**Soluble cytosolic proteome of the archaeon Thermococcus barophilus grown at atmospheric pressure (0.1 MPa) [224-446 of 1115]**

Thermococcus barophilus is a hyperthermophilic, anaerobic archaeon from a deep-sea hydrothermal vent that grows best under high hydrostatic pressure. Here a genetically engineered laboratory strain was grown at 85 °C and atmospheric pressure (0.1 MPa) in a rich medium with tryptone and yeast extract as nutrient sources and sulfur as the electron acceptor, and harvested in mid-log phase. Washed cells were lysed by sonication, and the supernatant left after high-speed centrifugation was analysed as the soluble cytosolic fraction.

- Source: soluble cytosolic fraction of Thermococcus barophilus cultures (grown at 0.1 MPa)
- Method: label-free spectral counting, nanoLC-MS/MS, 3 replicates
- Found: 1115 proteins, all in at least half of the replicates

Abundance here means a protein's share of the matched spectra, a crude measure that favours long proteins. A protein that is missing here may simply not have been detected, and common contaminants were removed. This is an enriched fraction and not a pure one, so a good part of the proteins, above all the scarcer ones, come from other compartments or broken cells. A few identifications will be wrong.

| rank | gene name | accession | description | share (%) |
| --- | --- | --- | --- | --- |
| 224 | TERMP_01439 | F0LI84 | Cysteine desulfurase | 0.13 |
| 225 | TERMP_01848 | F0LKI9 | DNA/RNA helicase | 0.13 |
| 226 | glkA | F0LGU3 | ADP-dependent glucose/glucosamine kinase | 0.13 |
| 227 | TERMP_00445 | F0LJF6 | Dihydropteroate synthase | 0.12 |
| 228 | radA | F0LKL7 | DNA repair and recombination protein RadA | 0.12 |
| 229 | TERMP_01966 | F0LL33 | Ribokinase | 0.12 |
| 230 | TERMP_01371 | F0LHU6 | 4-phosphopantoate--beta-alanine ligase | 0.12 |
| 231 | atpD | F0LJM7 | V-type ATP synthase subunit D | 0.12 |
| 232 | rps3 | F0LHB3 | 30S ribosomal protein S3 | 0.12 |
| 233 | TERMP_00511 | F0LJV1 | Ribose ABC transport system ATP-binding RbsA-like protein | 0.12 |
| 234 | TERMP_01580 | F0LIV3 | UspA domain-containing protein | 0.12 |
| 235 | guaAA | F0LLH5 | GMP synthase [glutamine-hydrolyzing] subunit A | 0.12 |
| 236 | TERMP_01886 | F0LKM7 | Transcriptional regulatory protein | 0.12 |
| 237 | TERMP_02056 | F0LLK1 | Glucose-1-phosphate thymidylyltransferase | 0.12 |
| 238 | TERMP_01557 | F0LIT0 | Ketoisovalerate oxidoreductase VorB-like subunit | 0.12 |
| 239 | nnrE | F0LKM4 | Bifunctional NAD(P)H-hydrate repair enzyme | 0.12 |
| 240 | prs | F0LM66 | Ribose-phosphate pyrophosphokinase | 0.12 |
| 241 | TERMP_01686 | F0LJL9 | Oligopeptide transport system permease | 0.12 |
| 242 | TERMP_00727 | F0LKX5 | Dehydrogenase | 0.12 |
| 243 | TERMP_00752 | F0LL78 | NusA-like protein | 0.12 |
| 244 | pyrB | F0LI09 | Aspartate carbamoyltransferase | 0.12 |
| 245 | TERMP_00975 | F0LMH2 | Sarcosine oxidase alpha subunit | 0.12 |
| 246 | TERMP_00387 | F0LJ18 | Uncharacterized protein | 0.12 |
| 247 | ef1b | F0LLJ3 | Elongation factor 1-beta | 0.12 |
| 248 | TERMP_00045 | F0LH61 | KaiC-like domain-containing protein | 0.12 |
| 249 | TERMP_00209 | F0LI32 | Potassium channel protein | 0.12 |
| 250 | secD | F0LJN7 | Protein-export membrane protein SecD | 0.12 |
| 251 | TERMP_01162 | F0LN09 | NAD(P)H-flavin oxidoreductase | 0.12 |
| 252 | TERMP_02203 | F0LMF4 | ChlI-like cobalt chelatase | 0.12 |
| 253 | TERMP_00943 | F0LM72 | Indolepyruvate oxidoreductase subunit | 0.12 |
| 254 | rpl10 | F0LI18 | 50S ribosomal protein L10 | 0.12 |
| 255 | TERMP_00945 | F0LM74 | Isoaspartyl aminopeptidase | 0.12 |
| 256 | purT | F0LLI2 | Formate-dependent phosphoribosylglycinamide formyltransferase | 0.12 |
| 257 | rps2 | F0LHN1 | 30S ribosomal protein S2 | 0.12 |
| 258 | TERMP_00210 | F0LI33 | Potassium channel | 0.11 |
| 259 | TERMP_01597 | F0LJ50 | Acetamidase | 0.11 |
| 260 | rpo3 | F0LHM4 | DNA-directed RNA polymerase subunit Rpo3 | 0.11 |
| 261 | rpl11 | F0LI16 | 50S ribosomal protein L11 | 0.11 |
| 262 | TERMP_00345 | F0LIX6 | Peroxiredoxin | 0.11 |
| 263 | TERMP_00984 | F0LMI1 | Intracellular protease | 0.11 |
| 264 | TERMP_01973 | F0LL40 | Fucose_iso_C domain-containing protein | 0.11 |
| 265 | rpl4 | F0LHA8 | 50S ribosomal protein L4 | 0.11 |
| 266 | rps8e | F0LKV2 | 30S ribosomal protein S8e | 0.11 |
| 267 | pheS | F0LJ36 | Phenylalanine--tRNA ligase alpha subunit | 0.11 |
| 268 | TERMP_00177 | F0LHS0 | 2,5-diketo-D-gluconic acid reductase | 0.11 |
| 269 | TERMP_01292 | F0LHE0 | Methylmalonyl-CoA mutase | 0.11 |
| 270 | ndk | F0LMW9 | Nucleoside diphosphate kinase | 0.11 |
| 271 | TERMP_00823 | F0LLM3 | DNA helicase | 0.11 |
| 272 | pan | F0LM80 | Proteasome-activating nucleotidase | 0.11 |
| 273 | TERMP_00635 | F0LKF4 | Acetylornithine deacetylase | 0.11 |
| 274 | rpl18 | F0LHK5 | 50S ribosomal protein L18 | 0.11 |
| 275 | upp | F0LK33 | Uracil phosphoribosyltransferase | 0.11 |
| 276 | flpA | F0LHF0 | Fibrillarin-like rRNA/tRNA 2'-O-methyltransferase | 0.11 |
| 277 | rpo1C | F0LI66 | DNA-directed RNA polymerase subunit Rpo1C | 0.11 |
| 278 | TERMP_01613 | F0LJ66 | Cob(I)alamin adenosyltransferase | 0.11 |
| 279 | TERMP_01862 | F0LKK3 | Uncharacterized protein | 0.11 |
| 280 | TERMP_01671 | F0LJC4 | KaiC domain-containing protein | 0.11 |
| 281 | TERMP_00978 | F0LMH5 | Sarcosine oxidase | 0.11 |
| 282 | TERMP_00893 | F0LM23 | AcnX domain-containing protein | 0.11 |
| 283 | TERMP_01329 | F0LHH7 | Nicotinate phosphoribosyltransferase | 0.11 |
| 284 | pcp | F0LKY5 | Pyrrolidone-carboxylate peptidase | 0.11 |
| 285 | TERMP_01685 | F0LJL8 | ABC-type dipeptide/oligopeptide transport system permease | 0.11 |
| 286 | eif2b | F0LH95 | Translation initiation factor 2 subunit beta | 0.11 |
| 287 | TERMP_00762 | F0LL88 | Transcriptional regulator | 0.11 |
| 288 | TERMP_01080 | F0LMS7 | Peptidase, caspase catalytic subunit | 0.11 |
| 289 | TERMP_00330 | F0LIN3 | ABC_transp_aux domain-containing protein | 0.11 |
| 290 | TERMP_01356 | F0LHT1 | Carbamoyltransferase | 0.11 |
| 291 | TERMP_02135 | F0LM10 | Xanthine-guanine phosphoribosyltransferase | 0.11 |
| 292 | TERMP_00869 | F0LLR9 | UDP-N-acetyl-D-mannosamine dehydrogenase | 0.11 |
| 293 | TERMP_01189 | F0LN36 | Putrescine transport ATP-binding PotA-like protein | 0.1 |
| 294 | rps24e | F0LLG0 | 30S ribosomal protein S24e | 0.1 |
| 295 | TERMP_00850 | F0LLQ0 | Uncharacterized protein | 0.1 |
| 296 | TERMP_00614 | F0LKD3 | 2-oxoglutarate oxidoreductase, alpha subunit | 0.1 |
| 297 | TERMP_00641 | F0LKG0 | ABC transporter ATP-binding protein | 0.1 |
| 298 | TERMP_01358 | F0LHT3 | Carbon monoxide dehydrogenase accessory CooC-like protein | 0.1 |
| 299 | atpE | F0LJN2 | V-type proton ATPase subunit E | 0.1 |
| 300 | TERMP_01560 | F0LIT3 | Pyruvate/ketoisovalerate oxidoreductases common subunit gamma | 0.1 |
| 301 | TERMP_02175 | F0LMC6 | Dolichyl-phosphooligosaccharide-protein glycotransferase | 0.1 |
| 302 | TERMP_00364 | F0LIZ5 | Circadian clock KaiC-like protein | 0.1 |
| 303 | TERMP_00596 | F0LKB5 | Putative ABC transporter, ATP-binding protein component | 0.1 |
| 304 | TERMP_01016 | F0LML3 | Nitro_FeMo-Co domain-containing protein | 0.1 |
| 305 | fen | F0LMU7 | Flap endonuclease 1 | 0.1 |
| 306 | TERMP_00331 | F0LIN4 | TldD-like protein | 0.1 |
| 307 | ftsY | F0LJU3 | Signal recognition particle receptor FtsY | 0.1 |
| 308 | TERMP_01708 | F0LJP1 | UPF0273 protein TERMP_01708 | 0.1 |
| 309 | TERMP_01678 | F0LJL1 | UDP-glucose 4-epimerase | 0.1 |
| 310 | TERMP_00475 | F0LJI6 | CRISPR-associated protein | 0.1 |
| 311 | TERMP_00485 | F0LJJ6 | AP_endonuc_2 domain-containing protein | 0.1 |
| 312 | TERMP_02145 | F0LM96 | Aldehyde ferredoxin oxidoreductase | 0.1 |
| 313 | rpl5 | F0LHC1 | 50S ribosomal protein L5 | 0.1 |
| 314 | TERMP_01337 | F0LHI5 | Creatinine amidohydrolase | 0.1 |
| 315 | TERMP_01738 | F0LJS1 | Peptidase_M28 domain-containing protein | 0.1 |
| 316 | TERMP_01772 | F0LK35 | Metallophosphoesterase | 0.1 |
| 317 | infB | F0LMX0 | Probable translation initiation factor IF-2 | 0.099 |
| 318 | TERMP_01998 | F0LLE3 | OB domain-containing protein | 0.098 |
| 319 | TERMP_01553 | F0LIS6 | Iron-sulfur cluster carrier protein | 0.098 |
| 320 | TERMP_01304 | F0LHF2 | OsmC-like protein | 0.098 |
| 321 | csl4 | F0LJK0 | Exosome complex component Csl4 | 0.098 |
| 322 | TERMP_02184 | F0LMD5 | Butyrate kinase | 0.097 |
| 323 | TERMP_01065 | F0LMR2 | GTPase | 0.097 |
| 324 | TERMP_00378 | F0LJ09 | Proteasome assembly chaperone family protein | 0.097 |
| 325 | glpK | F0LI49 | Glycerol kinase | 0.097 |
| 326 | TERMP_00078 | F0LH94 | DNA helicase | 0.095 |
| 327 | TERMP_02167 | F0LMB8 | Uncharacterized protein | 0.095 |
| 328 | TERMP_00615 | F0LKD4 | 2-oxoglutarate oxidoreductase, beta subunit | 0.095 |
| 329 | TERMP_00675 | F0LKS3 | RNase L inhibitor | 0.094 |
| 330 | TERMP_01879 | F0LKM0 | Proteasome assembly chaperone family protein | 0.094 |
| 331 | TERMP_01114 | F0LMW1 | Molybdopterin biosynthesis MoeA-like protein | 0.094 |
| 332 | TERMP_01537 | F0LIR0 | Thioredoxin reductase | 0.094 |
| 333 | TERMP_01937 | F0LL05 | Cobalt-zinc-cadmium resistance protein | 0.094 |
| 334 | albA | F0LMJ8 | DNA/RNA-binding protein Alba | 0.094 |
| 335 | TERMP_01303 | F0LHF1 | rRNA biogenesis Nop5/Nop56-like protein | 0.094 |
| 336 | TERMP_00293 | F0LIJ6 | Alanyl-tRNA synthetase domain protein | 0.094 |
| 337 | TERMP_00597 | F0LKB6 | NPCBM_assoc domain-containing protein | 0.094 |
| 338 | speE | F0LHJ0 | Polyamine aminopropyltransferase | 0.094 |
| 339 | TERMP_01776 | F0LK39 | Transcriptional regulator | 0.094 |
| 340 | gap | F0LJG5 | Glyceraldehyde-3-phosphate dehydrogenase | 0.094 |
| 341 | psmB | F0LMJ5 | Proteasome subunit beta | 0.094 |
| 342 | pfdA | F0LMT5 | Prefoldin subunit alpha | 0.093 |
| 343 | TERMP_01085 | F0LMT2 | S_layer_C domain-containing protein | 0.093 |
| 344 | TERMP_00411 | F0LJ42 | 3-polyprenyl-4-hydroxybenzoate carboxy-lyase | 0.091 |
| 345 | TERMP_01365 | F0LHU0 | Iron-sulfur cluster carrier protein | 0.091 |
| 346 | fni | F0LHN8 | Isopentenyl-diphosphate delta-isomerase | 0.091 |
| 347 | rpl13 | F0LHM6 | 50S ribosomal protein L13 | 0.091 |
| 348 | TERMP_00414 | F0LJ45 | Threonine synthase | 0.091 |
| 349 | TERMP_01652 | F0LJA5 | Transcriptional regulator | 0.091 |
| 350 | TERMP_01135 | F0LMY2 | Inositol-1-phosphate synthase | 0.091 |
| 351 | rpl30 | F0LHK7 | 50S ribosomal protein L30 | 0.091 |
| 352 | TERMP_01632 | F0LJ85 | S1 motif domain-containing protein | 0.091 |
| 353 | ppa | F0LLF6 | Inorganic pyrophosphatase | 0.09 |
| 354 | TERMP_00753 | F0LL79 | HD domain-containing protein | 0.09 |
| 355 | TERMP_00976 | F0LMH3 | Sarcosine oxidase beta subunit | 0.09 |
| 356 | TERMP_01043 | F0LMP0 | UPF0179 protein TERMP_01043 | 0.09 |
| 357 | TERMP_01707 | F0LJP0 | Uncharacterized protein | 0.09 |
| 358 | TERMP_01391 | F0LHW6 | AAA domain-containing protein | 0.09 |
| 359 | TERMP_01487 | F0LID2 | Membrane bound hydrogenase NiFe-hydrogenase large subunit 2 | 0.088 |
| 360 | TERMP_01306 | F0LHF4 | UPF0219 protein TERMP_01306 | 0.088 |
| 361 | mptA | F0LJK4 | GTP cyclohydrolase MptA | 0.088 |
| 362 | rps7 | F0LI70 | 30S ribosomal protein S7 | 0.088 |
| 363 | rrp41 | F0LHQ6 | Exosome complex component Rrp41 | 0.087 |
| 364 | TERMP_00845 | F0LLP5 | Flavodoxin | 0.087 |
| 365 | rps17 | F0LHB7 | 30S ribosomal protein S17 | 0.087 |
| 366 | TERMP_01827 | F0LK90 | Adenosine monophosphate-protein transferase | 0.087 |
| 367 | TERMP_00806 | F0LLD2 | CoA_binding domain-containing protein | 0.087 |
| 368 | deoC | F0LIR4 | Deoxyribose-phosphate aldolase | 0.087 |
| 369 | TERMP_01161 | F0LN08 | Arylmalonate decarboxylase | 0.087 |
| 370 | TERMP_01260 | F0LH28 | DUF2202 domain-containing protein | 0.087 |
| 371 | TERMP_01028 | F0LMM5 | Membrane-bound ClpP-class protease | 0.087 |
| 372 | TERMP_01020 | F0LML7 | Geranylgeranylglyceryl phosphate synthase | 0.084 |
| 373 | TERMP_00332 | F0LIN5 | TldE-like protein | 0.084 |
| 374 | rps4 | F0LHM2 | 30S ribosomal protein S4 | 0.084 |
| 375 | TERMP_01423 | F0LHZ8 | 3-hydroxyisobutyrate dehydrogenase | 0.084 |
| 376 | mvk | F0LHN6 | Mevalonate kinase | 0.084 |
| 377 | TERMP_00659 | F0LKQ7 | DUF2258 domain-containing protein | 0.084 |
| 378 | TERMP_01419 | F0LHZ4 | Fe-S cluster assembly ATPase SufC-like protein | 0.084 |
| 379 | TERMP_00856 | F0LLQ6 | NADH-ubiquinone oxidoreductase chain B | 0.084 |
| 380 | TERMP_01545 | F0LIR8 | Ribokinase | 0.083 |
| 381 | TERMP_00042 | F0LH58 | Saccharopine dehydrogenase | 0.083 |
| 382 | pxpA | F0LMN5 | 5-oxoprolinase subunit A | 0.083 |
| 383 | TERMP_00528 | F0LJW8 | Prolyl endopeptidase | 0.083 |
| 384 | TERMP_00897 | F0LM26 | Single-stranded-DNA-specific RecJ-like exonuclease | 0.083 |
| 385 | TERMP_02079 | F0LLV4 | Glucose-1-phosphate thymidylyltransferase | 0.083 |
| 386 | TERMP_01703 | F0LJN6 | Trk-like system potassium uptake protein | 0.083 |
| 387 | TERMP_01465 | F0LIB0 | Putative ATP-dependent protease | 0.083 |
| 388 | rrp42 | F0LHQ7 | Exosome complex component Rrp42 | 0.083 |
| 389 | gcvPA | F0LI61 | Probable glycine dehydrogenase (decarboxylating) subunit 1 | 0.081 |
| 390 | TERMP_00527 | F0LJW7 | Methionine ABC transporter ATP-binding protein | 0.081 |
| 391 | TERMP_01201 | F0LGW9 | S-adenosylhomocysteine deaminase | 0.08 |
| 392 | TERMP_01522 | F0LIP5 | Hydrogenase | 0.08 |
| 393 | TERMP_00251 | F0LI74 | Uridine phosphorylase | 0.08 |
| 394 | TERMP_01071 | F0LMR8 | Uncharacterized protein | 0.08 |
| 395 | TERMP_00393 | F0LJ24 | DNA-directed RNA polymerase subunit F | 0.08 |
| 396 | tfe | F0LIS3 | Transcription factor E | 0.08 |
| 397 | TERMP_01950 | F0LL18 | HTH-type transcriptional regulator Ptr2 | 0.08 |
| 398 | rpl14 | F0LHB8 | 50S ribosomal protein L14 | 0.08 |
| 399 | pfdB | F0LHR2 | Prefoldin subunit beta | 0.08 |
| 400 | TERMP_01904 | F0LKP5 | DUF2118 domain-containing protein | 0.079 |
| 401 | coaBC | F0LJH0 | Coenzyme A biosynthesis bifunctional protein CoaBC | 0.078 |
| 402 | TERMP_00846 | F0LLP6 | Sensory box protein | 0.077 |
| 403 | TERMP_01230 | F0LGZ8 | Hydroxide adenosyltransferase | 0.077 |
| 404 | TERMP_01861 | F0LKK2 | Bipolar DNA helicase | 0.077 |
| 405 | TERMP_00456 | F0LJG7 | Translation initiation factor 2B alpha/beta/delta-type subunit | 0.077 |
| 406 | guaB | F0LLJ0 | Inosine-5'-monophosphate dehydrogenase | 0.077 |
| 407 | TERMP_00827 | F0LLM7 | 3-oxoacyl-(acyl-carrier protein) reductase | 0.077 |
| 408 | TERMP_00728 | F0LKX6 | Deblocking aminopeptidase | 0.077 |
| 409 | TERMP_01679 | F0LJL2 | Glutamine synthetase | 0.077 |
| 410 | TERMP_00686 | F0LKT4 | Carbonic anhydrase family 3 | 0.077 |
| 411 | TERMP_01026 | F0LMM3 | Septum site-determining protein MinD | 0.077 |
| 412 | TERMP_00025 | F0LGW4 | Mannose-1-phosphate guanylyltransferase | 0.077 |
| 413 | rps11 | F0LHM3 | 30S ribosomal protein S11 | 0.077 |
| 414 | TERMP_00363 | F0LIZ4 | N-acetyltransferase domain-containing protein | 0.076 |
| 415 | tbp | F0LHG0 | TATA-box-binding protein | 0.076 |
| 416 | TERMP_00358 | F0LIY9 | Rubrerythrin | 0.076 |
| 417 | TERMP_01228 | F0LGZ6 | TGc domain-containing protein | 0.076 |
| 418 | TERMP_02126 | F0LM01 | VWFA domain-containing protein | 0.076 |
| 419 | TERMP_00029 | F0LH45 | Uncharacterized protein | 0.076 |
| 420 | TERMP_00972 | F0LMG9 | Sarcosine oxidase beta subunit | 0.074 |
| 421 | srp54 | F0LIG2 | Signal recognition particle 54 kDa protein | 0.074 |
| 422 | TERMP_00289 | F0LIJ2 | Fructose-bisphosphate aldolase | 0.074 |
| 423 | nth | F0LN25 | Endonuclease III | 0.074 |
| 424 | pelA | F0LIL4 | Protein pelota homolog | 0.073 |
| 425 | dcd | F0LI21 | dCTP deaminase | 0.073 |
| 426 | TERMP_01317 | F0LHG5 | UPF0173 metal-dependent hydrolase TERMP_01317 | 0.073 |
| 427 | TERMP_00616 | F0LKD5 | Pyruvate/ketoisovalerate oxidoreductases common subunit gamma | 0.073 |
| 428 | TERMP_01314 | F0LHG2 | Indolepyruvate oxidoreductase subunit IorB | 0.073 |
| 429 | TERMP_02049 | F0LLJ4 | Uncharacterized protein | 0.073 |
| 430 | TERMP_01972 | F0LL39 | Transcriptional regulator | 0.073 |
| 431 | TERMP_01252 | F0LH20 | KaiC-like domain-containing protein | 0.073 |
| 432 | TERMP_00362 | F0LIZ3 | Rubrerythrin | 0.073 |
| 433 | TERMP_01639 | F0LJ92 | Nicotinamidase | 0.073 |
| 434 | TERMP_01884 | F0LKM5 | HTH arsR-type domain-containing protein | 0.073 |
| 435 | rpl7ae | F0LMW5 | 50S ribosomal protein L7Ae | 0.073 |
| 436 | TERMP_01793 | F0LK56 | Phosphoserine phosphatase | 0.07 |
| 437 | TERMP_01167 | F0LN14 | Cysteine synthase | 0.07 |
| 438 | TERMP_01291 | F0LHD9 | DUF4443 domain-containing protein | 0.07 |
| 439 | TERMP_01046 | F0LMP3 | Fructose-bisphosphatase | 0.07 |
| 440 | TERMP_00909 | F0LM38 | DUF2666 domain-containing protein | 0.07 |
| 441 | secY | F0LHK9 | Protein translocase subunit SecY | 0.07 |
| 442 | rps13 | F0LHM1 | 30S ribosomal protein S13 | 0.07 |
| 443 | gcvH | F0LIP8 | Probable glycine cleavage system H protein | 0.07 |
| 444 | TERMP_00609 | F0LKC8 | Radical SAM core domain-containing protein | 0.07 |
| 445 | TERMP_02146 | F0LM97 | Putative oxidoreductase, Fe-S subunit | 0.07 |
| 446 | TERMP_00915 | F0LM44 | Single-stranded exonuclease | 0.07 |